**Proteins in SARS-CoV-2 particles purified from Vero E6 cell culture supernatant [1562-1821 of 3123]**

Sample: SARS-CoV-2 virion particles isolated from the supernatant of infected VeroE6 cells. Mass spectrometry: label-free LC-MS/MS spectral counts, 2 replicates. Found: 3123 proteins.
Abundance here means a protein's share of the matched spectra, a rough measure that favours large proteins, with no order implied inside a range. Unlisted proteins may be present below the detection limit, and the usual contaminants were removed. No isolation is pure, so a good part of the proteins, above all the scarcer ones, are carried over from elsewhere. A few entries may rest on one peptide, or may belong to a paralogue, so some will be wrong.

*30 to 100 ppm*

| id | protein | matched species |
| --- | --- | --- |
| AEE37095.1 | MHC class IB antigen | Chlorocebus sabaeus |
| CZT87566.1 | MHC class 1 protein | Chlorocebus sabaeus |
| E | Envelope small membrane protein | Severe acute respiratory syndrome coronavirus 2 |
| XP_007958511.1 | PREDICTED BTB\POZ domain-containing protein KCTD4 | Chlorocebus sabaeus |
| XP_007958875.1 | PREDICTED glypican-6 isoform X1 | Chlorocebus sabaeus |
| XP_007958946.1 | PREDICTED destrin | Chlorocebus sabaeus |
| XP_007959355.1 | PREDICTED protein transport protein Sec23B | Chlorocebus sabaeus |
| XP_007959435.1 | PREDICTED progressive ankylosis protein homolog | Chlorocebus sabaeus |
| XP_007960095.1 | PREDICTED cell cycle and apoptosis regulator protein 2 isoform X1 | Chlorocebus sabaeus |
| XP_007960290.1 | PREDICTED glutathione reductase, mitochondrial | Chlorocebus sabaeus |
| XP_007960504.1 | PREDICTED histone acetyltransferase KAT6A isoform X1 | Chlorocebus sabaeus |
| XP_007960525.1 | PREDICTED voltage-dependent anion-selective channel protein 3 isoform X1 | Chlorocebus sabaeus |
| XP_007960950.1 | PREDICTED peptidyl-prolyl cis-trans isomerase FKBP1A isoform X1 | Chlorocebus sabaeus |
| XP_007961755.1 | PREDICTED kinesin-like protein KIF11 | Chlorocebus sabaeus |
| XP_007961829.1 | PREDICTED LOW QUALITY PROTEIN PDZ and LIM domain protein 1 | Chlorocebus sabaeus |
| XP_007962269.1 | PREDICTED structural maintenance of chromosomes protein 3 | Chlorocebus sabaeus |
| XP_007962448.1 | PREDICTED phosphatidylinositide phosphatase SAC2 isoform X1 | Chlorocebus sabaeus |
| XP_007962555.1 | PREDICTED erythroid differentiation-related factor 1 isoform X1 | Chlorocebus sabaeus |
| XP_007962620.1 | PREDICTED methylated-DNA--protein-cysteine methyltransferase isoform X1 | Chlorocebus sabaeus |
| XP_007962843.1 | PREDICTED CLIP-associating protein 1 isoform X1 | Chlorocebus sabaeus |
| XP_007963147.1 | PREDICTED N-myc-interactor | Chlorocebus sabaeus |
| XP_007963201.1 | PREDICTED polypeptide N-acetylgalactosaminyltransferase 5 isoform X1 | Chlorocebus sabaeus |
| XP_007963518.1 | PREDICTED Golgi reassembly-stacking protein 2 | Chlorocebus sabaeus |
| XP_007963563.1 | PREDICTED rap guanine nucleotide exchange factor 4 isoform X1 | Chlorocebus sabaeus |
| XP_007963797.1 | PREDICTED WD repeat-containing protein 75 | Chlorocebus sabaeus |
| XP_007964788.1 | PREDICTED calcium-binding protein 39 | Chlorocebus sabaeus |
| XP_007964955.1 | PREDICTED collagen alpha-3(VI) chain isoform X1 | Chlorocebus sabaeus |
| XP_007964976.1 | PREDICTED leucine-rich repeat flightless-interacting protein 1 isoform X1 | Chlorocebus sabaeus |
| XP_007965095.1 | PREDICTED glypican-1 | Chlorocebus sabaeus |
| XP_007965105.1 | PREDICTED G-protein coupled receptor 35 | Chlorocebus sabaeus |
| XP_007965725.1 | PREDICTED cation-dependent mannose-6-phosphate receptor isoform X1 | Chlorocebus sabaeus |
| XP_007965965.1 | PREDICTED putative deoxyribose-phosphate aldolase | Chlorocebus sabaeus |
| XP_007966246.1 | PREDICTED fatty acyl-CoA reductase 2 | Chlorocebus sabaeus |
| XP_007966673.1 | PREDICTED elongator complex protein 1 isoform X1 | Chlorocebus sabaeus |
| XP_007966766.1 | PREDICTED testis-expressed sequence 10 protein isoform X1 | Chlorocebus sabaeus |
| XP_007966940.1 | PREDICTED clathrin light chain A isoform X1 | Chlorocebus sabaeus |
| XP_007967536.1 | PREDICTED GTPAMP phosphotransferase AK3, mitochondrial isoform X1 | Chlorocebus sabaeus |
| XP_007967751.1 | PREDICTED phosphoserine aminotransferase | Chlorocebus sabaeus |
| XP_007967982.1 | PREDICTED constitutive coactivator of PPAR-gamma-like protein 1 isoform X1 | Chlorocebus sabaeus |
| XP_007968609.1 | PREDICTED ewing's tumor-associated antigen 1 isoform X1 | Chlorocebus sabaeus |
| XP_007968630.1 | PREDICTED protein IQ-DOMAIN 14-like isoform X1 | Chlorocebus sabaeus |
| XP_007968951.1 | PREDICTED S1 RNA-binding domain-containing protein 1 | Chlorocebus sabaeus |
| XP_007969140.1 | PREDICTED HEAT repeat-containing protein 5B isoform X4 | Chlorocebus sabaeus |
| XP_007969187.1 | PREDICTED protein FAM98A | Chlorocebus sabaeus |
| XP_007969188.1 | PREDICTED baculoviral IAP repeat-containing protein 6 isoform X1 | Chlorocebus sabaeus |
| XP_007969378.1 | PREDICTED microtubule-associated protein RP\EB family member 3 isoform X1 | Chlorocebus sabaeus |
| XP_007969382.1 | PREDICTED dihydropyrimidinase-related protein 5 | Chlorocebus sabaeus |
| XP_007969524.1 | PREDICTED WD repeat-containing protein C2orf44 homolog isoform X1 | Chlorocebus sabaeus |
| XP_007969914.1 | PREDICTED tetratricopeptide repeat protein 21A isoform X1 | Chlorocebus sabaeus |
| XP_007970035.1 | PREDICTED cystathionine beta-synthase | Chlorocebus sabaeus |
| XP_007970548.1 | PREDICTED bis(5'-adenosyl)-triphosphatase ENPP4 | Chlorocebus sabaeus |
| XP_007970594.1 | PREDICTED equilibrative nucleoside transporter 1 isoform X4 | Chlorocebus sabaeus |
| XP_007970678.1 | PREDICTED zinc finger protein 318 | Chlorocebus sabaeus |
| XP_007970893.1 | PREDICTED kinesin-like protein KIF6 isoform X1 | Chlorocebus sabaeus |
| XP_007971007.1 | PREDICTED SRSF protein kinase 1 isoform X1 | Chlorocebus sabaeus |
| XP_007971036.1 | PREDICTED differentially expressed in FDCP 6 homolog isoform X1 | Chlorocebus sabaeus |
| XP_007971224.1 | PREDICTED complement C4-B isoform X1 | Chlorocebus sabaeus |
| XP_007971374.1 | PREDICTED valine--tRNA ligase, mitochondrial isoform X1 | Chlorocebus sabaeus |
| XP_007971690.1 | PREDICTED tripartite motif-containing protein 38 isoform X1 | Chlorocebus sabaeus |
| XP_007971844.1 | PREDICTED probable dimethyladenosine transferase | Chlorocebus sabaeus |
| XP_007972342.1 | PREDICTED proline-serine-threonine phosphatase-interacting protein 2 | Chlorocebus sabaeus |
| XP_007972796.1 | PREDICTED rho GTPase-activating protein 28 isoform X1 | Chlorocebus sabaeus |
| XP_007973022.1 | PREDICTED protein-methionine sulfoxide oxidase MICAL3 isoform X1 | Chlorocebus sabaeus |
| XP_007973544.1 | PREDICTED cytochrome b-c1 complex subunit 9 isoform X2 | Chlorocebus sabaeus |
| XP_007973929.1 | PREDICTED brain-specific angiogenesis inhibitor 1-associated protein 2-like protein 2 | Chlorocebus sabaeus |
| XP_007973981.1 | PREDICTED DNA dC-_dU-editing enzyme APOBEC-3G-like | Chlorocebus sabaeus |
| XP_007974519.1 | PREDICTED trinucleotide repeat-containing gene 6B protein | Chlorocebus sabaeus |
| XP_007974903.1 | PREDICTED hepatoma-derived growth factor isoform X1 | Chlorocebus sabaeus |
| XP_007974923.1 | PREDICTED nestin | Chlorocebus sabaeus |
| XP_007975417.1 | PREDICTED 26S proteasome non-ATPase regulatory subunit 4 | Chlorocebus sabaeus |
| XP_007975712.1 | PREDICTED leucine-rich repeats and immunoglobulin-like domains protein 2 isoform X1 | Chlorocebus sabaeus |
| XP_007975757.1 | PREDICTED probable ATP-dependent RNA helicase DDX20 isoform X1 | Chlorocebus sabaeus |
| XP_007975769.1 | PREDICTED ras GTPase-activating protein 1 isoform X1 | Chlorocebus sabaeus |
| XP_007975776.1 | PREDICTED methylosome protein 50 | Chlorocebus sabaeus |
| XP_007976031.1 | PREDICTED glycogen debranching enzyme isoform X1 | Chlorocebus sabaeus |
| XP_007976081.1 | PREDICTED calponin-3 isoform X1 | Chlorocebus sabaeus |
| XP_007976099.1 | PREDICTED glutamate--cysteine ligase regulatory subunit | Chlorocebus sabaeus |
| XP_007976183.1 | PREDICTED probable ATP-dependent DNA helicase HFM1 isoform X1 | Chlorocebus sabaeus |
| XP_007976222.1 | PREDICTED guanylate-binding protein 6 isoform X1 | Chlorocebus sabaeus |
| XP_007976435.1 | PREDICTED alpha-N-acetylgalactosaminide alpha-2,6-sialyltransferase 5 isoform X1 | Chlorocebus sabaeus |
| XP_007976958.1 | PREDICTED epidermal growth factor receptor substrate 15 isoform X1 | Chlorocebus sabaeus |
| XP_007977465.1 | PREDICTED CAAX prenyl protease 1 homolog isoform X1 | Chlorocebus sabaeus |
| XP_007977641.1 | PREDICTED dyslexia-associated protein KIAA0319-like protein homolog isoform X1 | Chlorocebus sabaeus |
| XP_007977756.1 | PREDICTED zinc finger and BTB domain-containing protein 8A isoform X1 | Chlorocebus sabaeus |
| XP_007978189.1 | PREDICTED serine\arginine repetitive matrix protein 1 isoform X1 | Chlorocebus sabaeus |
| XP_007978286.1 | PREDICTED lysine-specific histone demethylase 1A isoform X1 | Chlorocebus sabaeus |
| XP_007978775.1 | PREDICTED mannan-binding lectin serine protease 2 isoform X6 | Chlorocebus sabaeus |
| XP_007978992.1 | PREDICTED 60S ribosomal protein L22 isoform X1 | Chlorocebus sabaeus |
| XP_007978993.1 | PREDICTED chromosome transmission fidelity protein 18 homolog isoform X1 | Chlorocebus sabaeus |
| XP_007979225.1 | PREDICTED LOW QUALITY PROTEIN integrator complex subunit 11 | Chlorocebus sabaeus |
| XP_007979316.1 | PREDICTED dual specificity protein kinase CLK2 | Chlorocebus sabaeus |
| XP_007980073.1 | PREDICTED transformer-2 protein homolog alpha isoform X1 | Chlorocebus sabaeus |
| XP_007980274.1 | PREDICTED glycoprotein-N-acetylgalactosamine 3-beta-galactosyltransferase 1 | Chlorocebus sabaeus |
| XP_007980290.1 | PREDICTED calcium-binding mitochondrial carrier protein Aralar2 isoform X1 | Chlorocebus sabaeus |
| XP_007980533.1 | PREDICTED voltage-dependent calcium channel subunit alpha-2\delta-1 isoform X1 | Chlorocebus sabaeus |
| XP_007980723.1 | PREDICTED deoxyribonuclease-1-like 2 isoform X1 | Chlorocebus sabaeus |
| XP_007981230.1 | PREDICTED transcription elongation factor B polypeptide 2 | Chlorocebus sabaeus |
| XP_007981535.1 | PREDICTED cullin-1 | Chlorocebus sabaeus |
| XP_007981596.1 | PREDICTED SCO-spondin isoform X1 | Chlorocebus sabaeus |
| XP_007981699.1 | PREDICTED ATP-binding cassette sub-family F member 2 | Chlorocebus sabaeus |
| XP_007981725.1 | PREDICTED 5'-AMP-activated protein kinase subunit gamma-2 isoform X1 | Chlorocebus sabaeus |
| XP_007981797.1 | PREDICTED limb region 1 protein homolog isoform X1 | Chlorocebus sabaeus |
| XP_007982332.1 | PREDICTED cadherin EGF LAG seven-pass G-type receptor 3 isoform X1 | Chlorocebus sabaeus |
| XP_007982665.1 | PREDICTED twinfilin-2 isoform X2 | Chlorocebus sabaeus |
| XP_007982886.1 | PREDICTED homeobox expressed in ES cells 1 isoform X1 | Chlorocebus sabaeus |
| XP_007984489.1 | PREDICTED magnesium-dependent phosphatase 1 isoform X1 | Chlorocebus sabaeus |
| XP_007984558.1 | PREDICTED pyridoxal-dependent decarboxylase domain-containing protein 1 isoform X1 | Chlorocebus sabaeus |
| XP_007984743.1 | PREDICTED pinin | Chlorocebus sabaeus |
| XP_007984785.1 | PREDICTED Fanconi anemia group M protein isoform X1 | Chlorocebus sabaeus |
| XP_007984888.1 | PREDICTED ERO1-like protein alpha isoform X1 | Chlorocebus sabaeus |
| XP_007985249.1 | PREDICTED V-type proton ATPase subunit D | Chlorocebus sabaeus |
| XP_007985519.1 | PREDICTED tubulin polyglutamylase TTLL5 isoform X1 | Chlorocebus sabaeus |
| XP_007985746.1 | PREDICTED LOW QUALITY PROTEIN forkhead box protein N3 | Chlorocebus sabaeus |
| XP_007985990.1 | PREDICTED histone-lysine N-methyltransferase setd3 | Chlorocebus sabaeus |
| XP_007986163.1 | PREDICTED kinesin-like protein KIF26A isoform X1 | Chlorocebus sabaeus |
| XP_007986414.1 | PREDICTED zinc finger protein 678 isoform X1 | Chlorocebus sabaeus |
| XP_007986536.1 | PREDICTED apoptosis-stimulating of p53 protein 2 isoform X1 | Chlorocebus sabaeus |
| XP_007986561.1 | PREDICTED BRO1 domain-containing protein BROX isoform X1 | Chlorocebus sabaeus |
| XP_007986632.1 | PREDICTED non-structural maintenance of chromosomes element 1 homolog isoform X1 | Chlorocebus sabaeus |
| XP_007986648.1 | PREDICTED tyrosine-protein phosphatase non-receptor type 14 | Chlorocebus sabaeus |
| XP_007986795.1 | PREDICTED plexin-A2 isoform X1 | Chlorocebus sabaeus |
| XP_007986901.1 | PREDICTED ras-related protein Rab-7L1 isoform X1 | Chlorocebus sabaeus |
| XP_007987159.1 | PREDICTED elongation factor Tu, mitochondrial isoform X1 | Chlorocebus sabaeus |
| XP_007987347.1 | PREDICTED nucleoprotein TPR | Chlorocebus sabaeus |
| XP_007987505.1 | PREDICTED centrosome-associated protein 350 isoform X1 | Chlorocebus sabaeus |
| XP_007987928.1 | PREDICTED ras-related protein Rab-4A isoform X1 | Chlorocebus sabaeus |
| XP_007987985.1 | PREDICTED exocyst complex component 8 | Chlorocebus sabaeus |
| XP_007988020.1 | PREDICTED uncharacterized protein LOC103230782 isoform X1 | Chlorocebus sabaeus |
| XP_007988307.1 | PREDICTED proline-rich protein 14 isoform X1 | Chlorocebus sabaeus |
| XP_007988352.1 | PREDICTED helicase SRCAP isoform X2 | Chlorocebus sabaeus |
| XP_007988411.1 | PREDICTED coiled-coil domain-containing protein C16orf93 homolog isoform X2 | Chlorocebus sabaeus |
| XP_007989119.1 | PREDICTED phosphoglycerate mutase 1-like | Chlorocebus sabaeus |
| XP_007989330.1 | PREDICTED histone-binding protein RBBP7 isoform X2 | Chlorocebus sabaeus |
| XP_007989457.1 | PREDICTED connector enhancer of kinase suppressor of ras 2 isoform X1 | Chlorocebus sabaeus |
| XP_007989754.1 | PREDICTED zinc finger protein 630 | Chlorocebus sabaeus |
| XP_007989887.1 | PREDICTED coiled-coil domain-containing protein 22 isoform X1 | Chlorocebus sabaeus |
| XP_007990202.1 | PREDICTED mediator of RNA polymerase II transcription subunit 12 isoform X4 | Chlorocebus sabaeus |
| XP_007990348.1 | PREDICTED protein FAM46D | Chlorocebus sabaeus |
| XP_007990488.1 | PREDICTED armadillo repeat-containing X-linked protein 4 isoform X1 | Chlorocebus sabaeus |
| XP_007990647.1 | PREDICTED nik-related protein kinase isoform X1 | Chlorocebus sabaeus |
| XP_007991841.1 | PREDICTED ATP-dependent RNA helicase DDX19A | Chlorocebus sabaeus |
| XP_007991895.1 | PREDICTED hydrocephalus-inducing protein homolog isoform X1 | Chlorocebus sabaeus |
| XP_007991952.1 | PREDICTED IST1 homolog isoform X1 | Chlorocebus sabaeus |
| XP_007992010.1 | PREDICTED beta-2-syntrophin | Chlorocebus sabaeus |
| XP_007992021.1 | PREDICTED cirhin isoform X1 | Chlorocebus sabaeus |
| XP_007992107.1 | PREDICTED nuclear transport factor 2 isoform X1 | Chlorocebus sabaeus |
| XP_007992486.1 | PREDICTED microtubule-associated proteins 1A\1B light chain 3B | Chlorocebus sabaeus |
| XP_007992733.1 | PREDICTED mitotic interactor and substrate of PLK1 | Chlorocebus sabaeus |
| XP_007992888.1 | PREDICTED splicing factor 3A subunit 2 | Chlorocebus sabaeus |
| XP_007993298.1 | PREDICTED mitochondrial import inner membrane translocase subunit TIM44 | Chlorocebus sabaeus |
| XP_007993399.1 | PREDICTED DNA (cytosine-5)-methyltransferase 1 isoform X1 | Chlorocebus sabaeus |
| XP_007993729.1 | PREDICTED dnaJ homolog subfamily B member 1 | Chlorocebus sabaeus |
| XP_007993844.1 | PREDICTED calcium homeostasis endoplasmic reticulum protein isoform X1 | Chlorocebus sabaeus |
| XP_007993853.1 | PREDICTED LOW QUALITY PROTEIN NACHT and WD repeat domain-containing protein 1-like | Chlorocebus sabaeus |
| XP_007994034.1 | PREDICTED coatomer subunit epsilon | Chlorocebus sabaeus |
| XP_007994342.1 | PREDICTED zinc finger protein 536 isoform X1 | Chlorocebus sabaeus |
| XP_007994661.1 | PREDICTED tubulin-folding cofactor B | Chlorocebus sabaeus |
| XP_007994881.1 | PREDICTED ryanodine receptor 1 isoform X1 | Chlorocebus sabaeus |
| XP_007994941.1 | PREDICTED serine\threonine-protein kinase PAK 4 isoform X1 | Chlorocebus sabaeus |
| XP_007995079.1 | PREDICTED heterogeneous nuclear ribonucleoprotein U-like protein 1 isoform X1 | Chlorocebus sabaeus |
| XP_007995490.1 | PREDICTED calmodulin | Chlorocebus sabaeus |
| XP_007996682.1 | PREDICTED LOW QUALITY PROTEIN mitochondrial import inner membrane translocase subunit TIM50 | Chlorocebus sabaeus |
| XP_007996778.1 | PREDICTED ephrin type-A receptor 5 isoform X1 | Chlorocebus sabaeus |
| XP_007997252.1 | PREDICTED protein transport protein Sec31A isoform X1 | Chlorocebus sabaeus |
| XP_007997630.1 | PREDICTED inorganic pyrophosphatase 2, mitochondrial isoform X1 | Chlorocebus sabaeus |
| XP_007997679.1 | PREDICTED 60S ribosomal protein L34 | Chlorocebus sabaeus |
| XP_007998406.1 | PREDICTED muscarinic acetylcholine receptor M4 | Chlorocebus sabaeus |
| XP_007998409.1 | PREDICTED testican-3 isoform X1 | Chlorocebus sabaeus |
| XP_007998927.1 | PREDICTED cathepsin D | Chlorocebus sabaeus |
| XP_007999037.1 | PREDICTED beta-lactamase-like protein 2 | Chlorocebus sabaeus |
| XP_007999166.1 | PREDICTED LOW QUALITY PROTEIN inositol monophosphatase 1 | Chlorocebus sabaeus |
| XP_007999550.1 | PREDICTED nudC domain-containing protein 1 | Chlorocebus sabaeus |
| XP_007999621.1 | PREDICTED protein NOV homolog | Chlorocebus sabaeus |
| XP_008000070.1 | PREDICTED exosome complex component RRP41 | Chlorocebus sabaeus |
| XP_008000245.1 | PREDICTED ATPase family AAA domain-containing protein 2 | Chlorocebus sabaeus |
| XP_008000248.1 | PREDICTED focal adhesion kinase 1 | Chlorocebus sabaeus |
| XP_008000250.1 | PREDICTED epiplakin | Chlorocebus sabaeus |
| XP_008000530.1 | PREDICTED heat shock 70 kDa protein 14 isoform X1 | Chlorocebus sabaeus |
| XP_008000789.1 | PREDICTED ankyrin repeat domain-containing protein 26 isoform X1 | Chlorocebus sabaeus |
| XP_008001411.1 | PREDICTED la-related protein 4 isoform X1 | Chlorocebus sabaeus |
| XP_008001513.1 | PREDICTED keratin, type II cytoskeletal 80 isoform X1 | Chlorocebus sabaeus |
| XP_008001582.1 | PREDICTED integrin beta-7 isoform X1 | Chlorocebus sabaeus |
| XP_008001773.1 | PREDICTED cyclin-dependent kinase 2 isoform X1 | Chlorocebus sabaeus |
| XP_008002186.1 | PREDICTED rab-3A-interacting protein isoform X1 | Chlorocebus sabaeus |
| XP_008002482.1 | PREDICTED ubiquitin carboxyl-terminal hydrolase 44 isoform X1 | Chlorocebus sabaeus |
| XP_008002709.1 | PREDICTED cytoskeleton-associated protein 4 | Chlorocebus sabaeus |
| XP_008002776.1 | PREDICTED P-selectin glycoprotein ligand 1 isoform X1 | Chlorocebus sabaeus |
| XP_008002876.1 | PREDICTED GPN-loop GTPase 3 isoform X1 | Chlorocebus sabaeus |
| XP_008003134.1 | PREDICTED serine\arginine-rich splicing factor 9 | Chlorocebus sabaeus |
| XP_008003417.1 | PREDICTED syntaxin-2 isoform X1 | Chlorocebus sabaeus |
| XP_008003936.1 | PREDICTED guanine nucleotide exchange factor VAV2 isoform X1 | Chlorocebus sabaeus |
| XP_008004175.1 | PREDICTED serine\threonine-protein phosphatase 2A activator isoform X2 | Chlorocebus sabaeus |
| XP_008004438.1 | PREDICTED serine\threonine-protein phosphatase 6 catalytic subunit | Chlorocebus sabaeus |
| XP_008004461.1 | PREDICTED actin-related protein 2\3 complex subunit 5-like protein | Chlorocebus sabaeus |
| XP_008004853.1 | PREDICTED LOW QUALITY PROTEIN eukaryotic translation initiation factor 1-like | Chlorocebus sabaeus |
| XP_008004930.1 | PREDICTED E3 ubiquitin-protein ligase SHPRH isoform X1 | Chlorocebus sabaeus |
| XP_008005042.1 | PREDICTED costars family protein ABRACL isoform X3 | Chlorocebus sabaeus |
| XP_008005391.1 | PREDICTED protein broad-minded isoform X1 | Chlorocebus sabaeus |
| XP_008005419.1 | PREDICTED golgi-associated PDZ and coiled-coil motif-containing protein isoform X1 | Chlorocebus sabaeus |
| XP_008005509.1 | PREDICTED ribosome production factor 2 homolog isoform X1 | Chlorocebus sabaeus |
| XP_008006542.1 | PREDICTED septin-10 isoform X1 | Chlorocebus sabaeus |
| XP_008007280.1 | PREDICTED LOW QUALITY PROTEIN olfactory receptor 56A4 | Chlorocebus sabaeus |
| XP_008007487.1 | PREDICTED DNA topoisomerase 2-beta isoform X1 | Chlorocebus sabaeus |
| XP_008007754.1 | PREDICTED probable cation-transporting ATPase 13A3 isoform X1 | Chlorocebus sabaeus |
| XP_008008146.1 | PREDICTED phospholipase D2 isoform X1 | Chlorocebus sabaeus |
| XP_008008169.1 | PREDICTED mitochondrial 2-oxoglutarate\malate carrier protein isoform X1 | Chlorocebus sabaeus |
| XP_008008202.1 | PREDICTED rab GTPase-binding effector protein 1 isoform X1 | Chlorocebus sabaeus |
| XP_008008226.1 | PREDICTED NACHT, LRR and PYD domains-containing protein 1 | Chlorocebus sabaeus |
| XP_008008319.1 | PREDICTED phospholipid scramblase 3 | Chlorocebus sabaeus |
| XP_008008487.1 | PREDICTED 60S ribosomal protein L26 | Chlorocebus sabaeus |
| XP_008008982.1 | PREDICTED GPI transamidase component PIG-S | Chlorocebus sabaeus |
| XP_008009541.1 | PREDICTED RNA-binding protein Musashi homolog 2 isoform X1 | Chlorocebus sabaeus |
| XP_008009973.1 | PREDICTED nuclear pore complex protein Nup85 | Chlorocebus sabaeus |
| XP_008010004.1 | PREDICTED NADPHadrenodoxin oxidoreductase, mitochondrial isoform X1 | Chlorocebus sabaeus |
| XP_008010201.1 | PREDICTED nucleolar protein 11 isoform X1 | Chlorocebus sabaeus |
| XP_008010466.1 | PREDICTED cell division cycle protein 27 homolog isoform X1 | Chlorocebus sabaeus |
| XP_008010486.1 | PREDICTED EF-hand calcium-binding domain-containing protein 13 isoform X1 | Chlorocebus sabaeus |
| XP_008010667.1 | PREDICTED protein LSM12 homolog | Chlorocebus sabaeus |
| XP_008010892.1 | PREDICTED LOW QUALITY PROTEIN huntingtin-associated protein 1 | Chlorocebus sabaeus |
| XP_008010952.1 | PREDICTED keratin, type I cytoskeletal 20 | Chlorocebus sabaeus |
| XP_008011161.1 | PREDICTED pyridoxine-5'-phosphate oxidase isoform X1 | Chlorocebus sabaeus |
| XP_008011285.1 | PREDICTED dynein heavy chain 17, axonemal isoform X1 | Chlorocebus sabaeus |
| XP_008011506.1 | PREDICTED ras-related C3 botulinum toxin substrate 3 isoform X1 | Chlorocebus sabaeus |
| XP_008011572.1 | PREDICTED ketosamine-3-kinase | Chlorocebus sabaeus |
| XP_008011624.1 | PREDICTED ATP-dependent RNA helicase DDX42 | Chlorocebus sabaeus |
| XP_008011839.1 | PREDICTED dystonin isoform X1 | Chlorocebus sabaeus |
| XP_008012410.1 | PREDICTED peroxisomal multifunctional enzyme type 2 | Chlorocebus sabaeus |
| XP_008012709.1 | PREDICTED TRAF-interacting protein with FHA domain-containing protein B | Chlorocebus sabaeus |
| XP_008013422.1 | PREDICTED methionine adenosyltransferase 2 subunit beta isoform X1 | Chlorocebus sabaeus |
| XP_008013635.1 | PREDICTED PDZ and LIM domain protein 7 isoform X1 | Chlorocebus sabaeus |
| XP_008013919.1 | PREDICTED isocitrate dehydrogenase | Chlorocebus sabaeus |
| XP_008013993.1 | PREDICTED endonuclease 8-like 1 isoform X1 | Chlorocebus sabaeus |
| XP_008014063.1 | PREDICTED tyrosine-protein kinase CSK | Chlorocebus sabaeus |
| XP_008014157.1 | PREDICTED neuroplastin isoform X1 | Chlorocebus sabaeus |
| XP_008014532.1 | PREDICTED ras-related protein Rab-8B | Chlorocebus sabaeus |
| XP_008014836.1 | PREDICTED N-acetylgalactosamine kinase isoform X1 | Chlorocebus sabaeus |
| XP_008015057.1 | PREDICTED protein-glutamine gamma-glutamyltransferase 5 | Chlorocebus sabaeus |
| XP_008015173.1 | PREDICTED DNA helicase INO80 isoform X1 | Chlorocebus sabaeus |
| XP_008015562.1 | PREDICTED transcription initiation factor TFIID subunit 4-like | Chlorocebus sabaeus |
| XP_008015616.1 | PREDICTED NUT family member 1 | Chlorocebus sabaeus |
| XP_008015974.1 | PREDICTED slit homolog 2 protein isoform X1 | Chlorocebus sabaeus |
| XP_008015985.1 | PREDICTED ligand-dependent nuclear receptor corepressor-like protein isoform X1 | Chlorocebus sabaeus |
| XP_008016084.1 | PREDICTED zinc finger protein 518B | Chlorocebus sabaeus |
| XP_008016113.1 | PREDICTED proto-oncogene tyrosine-protein kinase Src isoform X1 | Chlorocebus sabaeus |
| XP_008016438.1 | PREDICTED beta-glucuronidase | Chlorocebus sabaeus |
| XP_008017169.1 | PREDICTED probable ubiquitin carboxyl-terminal hydrolase FAF-Y isoform X1 | Chlorocebus sabaeus |
| XP_008017648.1 | PREDICTED cullin-4B isoform X1 | Chlorocebus sabaeus |
| XP_008017660.1 | PREDICTED myosin light polypeptide 6 | Chlorocebus sabaeus |
| XP_008017924.1 | PREDICTED LOW QUALITY PROTEIN uncharacterized protein LOC103247608 | Chlorocebus sabaeus |
| XP_008018367.1 | PREDICTED myosin light chain kinase 2, skeletal\cardiac muscle isoform X2 | Chlorocebus sabaeus |
| XP_008018413.1 | PREDICTED calpain-5 | Chlorocebus sabaeus |
| XP_008018451.1 | PREDICTED BTB\POZ domain-containing protein KCTD14 | Chlorocebus sabaeus |
| XP_008018757.1 | PREDICTED double-strand break repair protein MRE11A isoform X1 | Chlorocebus sabaeus |
| XP_008018957.1 | PREDICTED EF-hand calcium-binding domain-containing protein 8 isoform X1 | Chlorocebus sabaeus |
| XP_008019040.1 | PREDICTED mitochondrial import inner membrane translocase subunit Tim8 B | Chlorocebus sabaeus |
| XP_008019254.1 | PREDICTED ATP synthase subunit g, mitochondrial | Chlorocebus sabaeus |
| XP_008019721.1 | PREDICTED A disintegrin and metalloproteinase with thrombospondin motifs 8 isoform X1 | Chlorocebus sabaeus |
| XP_008019813.1 | PREDICTED centromere\kinetochore protein zw10 homolog | Chlorocebus sabaeus |
| YP_009725299.1 |  | Severe acute respiratory syndrome coronavirus 2 |
| YP_009725308.1 | helicase | Severe acute respiratory syndrome coronavirus 2 |